Title: PE 18:1_20:4;O

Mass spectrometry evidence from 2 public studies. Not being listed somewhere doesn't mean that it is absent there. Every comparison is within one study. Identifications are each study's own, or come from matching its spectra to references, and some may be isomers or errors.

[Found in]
* MDA-MB-231 cells (Homo sapiens) — 1 study

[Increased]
* human MDA-MB-231 breast cancer cells | 1 µM RSL3 vs DMSO, 2 h | 2x (n=5)
* human MDA-MB-231 breast cancer cells | 1 µM RSL3 vs DMSO, 4 h | 2.5x (n=3)
* human MDA-MB-231 breast cancer cells | 10 µM RSL3 vs DMSO, 2 h | 2.4x (n=6)
* human MDA-MB-231 breast cancer cells | 10 µM RSL3 vs DMSO, 4 h | 2.4x (n=3); this study has 3 more such comparisons
* human MDA-MB-231 breast cancer cells | 1 µM RSL3 (2 h) vs DMSO | 2.5x (n=6)
* human MDA-MB-231 breast cancer cells | 10 µM RSL3 (2 h) vs DMSO | 1.7x (n=3)
* human MDA-MB-231 breast cancer cells | 1 µM compound 1 (2 h) vs DMSO | 4.4x (n=3)
* human MDA-MB-231 breast cancer cells | 3 µM compound 1 (2 h) vs DMSO | 4.9x (n=3); this study has 5 more such comparisons

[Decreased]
* human MDA-MB-231 breast cancer cells | Zeb1 knockdown vs control shRNA, DMSO, 2 h | 2.8x (n=3)
* human MDA-MB-231 breast cancer cells | Zeb1 knockdown vs control shRNA, 1 µM RSL3, 2 h | 6.3x (n=3)
* human MDA-MB-231 breast cancer cells | RSL3 plus ferrostatin-1 vs RSL3 alone, 1 µM RSL3 for 2 h | 4.4x (n=3)